**Transcriptional regulator, LacI family (Fjoh_1615), Flavobacterium johnsoniae**

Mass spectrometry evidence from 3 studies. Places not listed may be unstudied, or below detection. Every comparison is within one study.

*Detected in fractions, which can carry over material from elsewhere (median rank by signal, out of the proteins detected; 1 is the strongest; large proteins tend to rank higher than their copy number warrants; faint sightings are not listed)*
- cultured cells, soluble fraction [no. 170 of 2400 (1 study)]
- cultured cells, outer membrane [no. 470 of 1800 (1 study)]
- cultured cells, membranes [no. 470 of 1600 (1 study)]